# ING3 – Inhibitor of growth protein 3, Homo sapiens [Q9NXR8]

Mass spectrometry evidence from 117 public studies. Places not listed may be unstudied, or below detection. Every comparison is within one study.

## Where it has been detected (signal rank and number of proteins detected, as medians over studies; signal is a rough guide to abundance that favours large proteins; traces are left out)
colon cancer cells	rank 2000 of 6100 (1 study)
OCI-AML3 cells	rank 1600 of 2900 (1 study)
RC-K8 cells	rank 3400 of 7800 (1 study)
embryoid bodies	rank 3300 of 7200 (1 study)
SW620 cells	rank 3400 of 7200 (1 study)
foreskin fibroblasts	rank 3500 of 7200 (1 study)
KBM-7 cells	rank 3700 of 7500 (1 study)
Merkel cell carcinoma xenograft tumor (Homo sapiens with Mus musculus)	rank 4400 of 11000 (1 study)
LM2 cells	rank 3700 of 7100 (1 study)
RKO cells	rank 3600 of 6100 (2 studies, 3200 to 3900)
THP-1 macrophages (Homo sapiens with Vaccinia virus)	rank 4000 of 7200 (1 study)
MM.1S cells	rank 4000 of 7000 (3 studies, 4000 to 4500)
THP-1 macrophages	rank 4100 of 7100 (1 study)
NCI-H929 cells	rank 4500 of 8500 (1 study)
MCF-7 cells	rank 3900 of 6200 (4 studies, 1800 to 5200)
LS174T cells	rank 3800 of 6000 (1 study)
induced pluripotent stem cells	rank 4500 of 8000 (5 studies, 3600 to 6400)
SEM cells	rank 4600 of 8100 (1 study)
22Rv1 cells	rank 4400 of 7300 (1 study)
Flp-In 293 cells	rank 4500 of 7700 (1 study)
OPM-2 cells	rank 4600 of 8100 (1 study)
BT-20 cells	rank 4700 of 8100 (1 study)
GSC456 glioblastoma stem cells	rank 4400 of 7000 (1 study)
HAP1 cells	rank 4700 of 8100 (2 studies, 4600 to 4800)
OCI-Ly1 cells	rank 4700 of 7900 (1 study)
JJN-3 cells	rank 4900 of 8400 (1 study)
neural stem cells	rank 4900 of 8400 (2 studies, 4200 to 5600)
giant cell tumor of bone cells	rank 4600 of 7000 (1 study)
Jurkat cells	rank 4900 of 8100 (4 studies, 3900 to 5700)
mobilized peripheral blood CD34+ cells	rank 5000 of 8300 (1 study)
MEL202 R625G-DEG cells	rank 4800 of 7900 (1 study)
HT-29 cells	rank 4700 of 7500 (3 studies, 3800 to 6600)
embryonic stem cells	rank 4600 of 7200 (1 study)
N/TERT-1 keratinocytes	rank 4500 of 6900 (1 study)
lymphoma cell lines	rank 5200 of 9100 (1 study)
K562 cells	rank 4700 of 7200 (6 studies, 3200 to 5600)
SNU-C5 cells	rank 5000 of 8000 (1 study)
HEK293T cells	rank 5000 of 8100 (9 studies, middle half 4100 to 5200)
LP-1 cells	rank 5100 of 8100 (1 study)
osteosarcoma cells	rank 4700 of 7100 (1 study)
SW480 cells	rank 5300 of 8800 (2 studies, 5200 to 5400)
NB1 cells	rank 5200 of 8300 (2 studies, 4300 to 6000)
SNU-C5 cells (Homo sapiens with Escherichia coli)	rank 5400 of 9100 (1 study)
U2OS cells	rank 5000 of 7800 (4 studies, 4000 to 5600)
colon organoids	rank 4700 of 6800 (1 study)
MelJuSo cells	rank 4700 of 6700 (1 study)
leukemic stem/progenitor cells	rank 5100 of 7800 (1 study)
iPSC-derived cardiomyocytes	rank 6000 of 11000 (1 study)
A375 cells	rank 5400 of 9000 (1 study)
HCT116 cells	rank 5400 of 9000 (3 studies, 5000 to 6700)
Huh7 cells	rank 5700 of 9800 (3 studies, 4800 to 7500)
MDA-MB-468 cells	rank 6100 of 11000 (1 study)
A549 cells (Homo sapiens with Influenza A virus)	rank 5500 of 8800 (2 studies, 5300 to 5600)
DLD-1 cells	rank 5700 of 9300 (2 studies, 5600 to 5700)
HEK293 cells	rank 5300 of 8000 (10 studies, middle half 4300 to 5700)
NALM-6 cells	rank 5400 of 8100 (1 study)
iPSC-derived astrocytes (Homo sapiens with JC polyomavirus)	rank 5300 of 7600 (1 study)
trophectoderm-like cells	rank 5700 of 8600 (1 study)
KYSE-270 cells	rank 5600 of 8300 (1 study)
1321N1 cells	rank 6400 of 11000 (1 study)
LS180 cells	rank 6500 of 11000 (1 study)
COR-L24 cells	rank 5800 of 8500 (1 study)
HepG2 cells	rank 5800 of 8300 (2 studies, 5700 to 5800)
SH-SY5Y cells	rank 6200 of 9500 (2 studies, 6100 to 6400)
iPSC-derived macrophages	rank 6400 of 9100 (1 study)
prostate cancer cells	rank 6600 of 9600 (1 study)
D283 Med cells	rank 6600 of 9600 (1 study)

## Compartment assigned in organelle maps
nucleus	NCI-H1568 cells, NCI-H727 cells, HEK293 cells, iNeurons
high-density nucleosol, including ribosome	HCC827 cells, MCF7 cells, U251 cells

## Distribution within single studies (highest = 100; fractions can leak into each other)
fractions of neural stem cells: nucleus 100, whole 31, cytosol 20

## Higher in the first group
influenza A virus infection (18 h) vs mock, in human A549 cells: 1.7x (n=3)
indisulam (24 h) vs DMSO, in human HCT116 cells: 1.7x (n=6)
chronic heat stress 39 °C for 1 day vs 37 °C, wild type, in human HEK293T cells: 3.2x (n=3)
day 6 vs day 0 of neuronal differentiation, in H9 human embryonic stem cells differentiating into induced neurons by NGN2 induction: 1.4x (n=2)
iPSC 201B7 vs parental dermal fibroblasts, in human induced pluripotent stem cells 201B7 vs human dermal fibroblasts HDF1388 in culture: 2.4x (n=3)
β-boswellic acid (50 µM, 48 h) vs untreated, in human PC-3 prostate cancer cells: 1.8x (n=3)

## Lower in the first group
EBV infection (4 days) vs uninfected, in primary B cells isolated from human peripheral blood and cultured: 1.6x (n=3)
EBV infection (7 days) vs uninfected, in primary B cells isolated from human peripheral blood and cultured: 1.7x (n=3)
EBV infection (14 days) vs uninfected, in primary B cells isolated from human peripheral blood and cultured: 1.9x (n=3)
EBV infection (28 days) vs uninfected, in primary B cells isolated from human peripheral blood and cultured: 2x (n=3)
ATP5F1B knockout vs wild type, in human HEK293 cells: 1.5x (n=3)
14 days on 2D polystyrene vs day 0, in CD34-positive hematopoietic stem cells from mobilized peripheral blood of healthy donors, expanded in vitro: 2.9x (n=4)
14 days on 3D PDMS scaffolds vs day 0, in CD34-positive hematopoietic stem cells from mobilized peripheral blood of healthy donors, expanded in vitro: 3.3x (n=4)
replicative senescent vs proliferative, both ATP-supplemented, in NP-40-insoluble fraction of human IMR90 lung fibroblasts: 2.8x (n=4)
day 7 of neuronal induction vs undifferentiated iPSCs, in human iPSC-derived cells carrying doxycycline-inducible NGN2, cultured feeder-free: 2.3x (n=3)
day 14 of neuronal induction vs undifferentiated iPSCs, in human iPSC-derived cells carrying doxycycline-inducible NGN2, cultured feeder-free: 2.2x (n=3)
day 60 vs day 5 of maturation, cTnC D65A mutant, in human iPSC-derived cardiomyocytes: quantified only in D65A day 5 (n=3)
day 17 of differentiation vs day 0 iPSCs, in human Ff-I01 iPSCs differentiated into hepatocyte-like cells in 2D culture: 2.4x (n=2)
long-term estrogen-deprived (LTED) vs parental, both serum-starved and unstimulated, in human MCF7 breast cancer cells: 1.5x (n=3)
long-term estrogen-deprived (LTED) cells in their own estrogen-free medium vs parental cells in normal medium, in human MCF7 breast cancer cells: 1.6x (n=3)
palbociclib (7 days) vs DMSO, in serum-containing medium, in human MDA-MB-231 breast cancer cells: 2.5x (n=2)
palbociclib (7 days) vs DMSO, serum-free medium for the last 24 h, in human MDA-MB-231 breast cancer cells: 2.2x (n=3)
DOT1L inhibitor plus EZH2 inhibitor vs DMSO, in human SU-DHL-6 diffuse large B cell lymphoma cells: 1.6x (n=4)
prostratin vs untreated, in human U937 promonocytic cells: 1.3x (n=3)

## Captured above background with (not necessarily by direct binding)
PU.1 ΔQ-BirA vs NLS-BirA, in BirA fusion streptavidin pull-downs from human CTV-1 cells: 7x (n=3)
BirA*-GR pull-down vs BirA* alone, both with dexamethasone, in BioID streptavidin pull-downs of BirA*-GR from human Flp-In T-REx 293 cells vs streptavidin pull-downs of BirA* control from human Flp-In T-REx 293 cells: quantified only in GR Dex (n=2)
base-edited endogenous p53-BirA* fusion vs uncut T2A-BirA* cells (no guide RNA), in streptavidin pull-downs from human HCT116 cells: 9.7x (n=3)
BioID-Myc-EYA4 pull-down vs BioID-Myc alone, in streptavidin pull-downs of biotinylated proteins from human HEK293T cells expressing BioID-Myc constructs: 4x (n=4)
VPS72 antibody IP vs GFP antibody IP, in native mononucleosome chromatin immunoprecipitates from human HEK293T cells: quantified only in VPS72 IP (n=2)
IRF9-TurboID vs TurboID-GFP, both with IFN-α2 for 120 min, in streptavidin pull-downs of biotinylated proteins from human MRC-5/hTERT lung fibroblasts expressing TurboID fusions: quantified only in IRF9 120 min (n=3)
TurboID-CSN5 with biotin vs without biotin, in streptavidin pull-downs from human RPMI8226 cells expressing TurboID-CSN5: quantified only in biotin (n=3)

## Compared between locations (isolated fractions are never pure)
nucleus vs cytosol, resting cells, in Homo sapiens CD4+ T cells: 8.4x higher (n=3)
immortalized HCMEC/D3 cells vs primary HBMVEC, in Homo sapiens: 2.6x higher (n=3)
nucleus vs whole cell input, in human neural stem cells: 3x higher (n=4)
nucleus vs cytosol, in human neural stem cells: 4.4x higher (n=4)